# BV898_11902, Cathepsin B, Hypsibius exemplaris

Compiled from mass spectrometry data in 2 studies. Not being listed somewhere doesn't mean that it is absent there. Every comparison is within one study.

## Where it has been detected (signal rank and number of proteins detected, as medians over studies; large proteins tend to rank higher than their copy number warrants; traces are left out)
whole organism [no. 500 of 2700 (1 study)]
whole body [no. 480 of 2000 (1 study)]

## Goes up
500 Gy gamma irradiation with 18 h recovery vs untreated, in whole adult Hypsibius exemplaris tardigrades: 1.5-fold (n=3)